## UV excision repair protein RAD23 (RAD23A), Sus scrofa

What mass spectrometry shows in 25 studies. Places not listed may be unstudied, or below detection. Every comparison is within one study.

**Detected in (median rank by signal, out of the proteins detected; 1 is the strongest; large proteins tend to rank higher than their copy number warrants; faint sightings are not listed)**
longissimus dorsi muscle  rank 330 of 5100 (1 study)
lung  rank 410 of 4600 (1 study)
fermented sausage (Sus scrofa with Lactococcus lactis)  rank 320 of 1900 (1 study)
skeletal muscle  rank 230 of 780 (1 study)
liver  rank 650 of 5600 (1 study)
distal colon  rank 690 of 3200 (1 study)
skeletal muscle  rank 700 of 3000 (1 study)
stomach pylorus  rank 800 of 3000 (1 study)
ileum  rank 920 of 3300 (1 study)
cecum  rank 1000 of 3500 (1 study)
cerebral cortex  rank 1300 of 4600 (1 study)
pancreatic ductal organoids  rank 1700 of 8300 (1 study)
heart left ventricle  rank 1100 of 3500 (1 study)
caudate nucleus  rank 1400 of 5100 (1 study)
left atrium  rank 1500 of 5200 (1 study)
anterior pituitary cells  rank 1700 of 6400 (1 study)
endometrium  rank 1600 of 5100 (1 study)
duodenum  rank 1300 of 3500 (1 study)
proximal colon  rank 1300 of 3500 (1 study)
right atrium  rank 1700 of 5200 (1 study)
vocal fold  rank 960 of 1600 (1 study)
lung  rank 1600 of 4200 (2 studies, 1600 to 1700)
peripheral blood mononuclear cells  rank 1400 of 2800 (1 study)
kidney  rank 1500 of 3300 (1 study)
stomach fundus  rank 1300 of 2400 (1 study)
left ventricle  rank 1900 of 5000 (1 study)
sperm  rank 1200 of 1800 (1 study)
granulosa cells  rank 1900 of 4300 (1 study)
lung lower lobe  rank 1700 of 3200 (1 study)
pancreas  rank 2500 of 6500 (2 studies, 1500 to 3400)
right ventricle  rank 2300 of 5000 (1 study)
lung upper lobe  rank 1900 of 2900 (1 study)
pituitary gland  rank 3600 of 6400 (1 study)

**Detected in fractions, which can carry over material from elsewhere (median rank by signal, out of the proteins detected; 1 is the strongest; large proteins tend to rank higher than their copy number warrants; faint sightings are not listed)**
seminal plasma, extracellular vesicles  rank 480 of 1700 (1 study)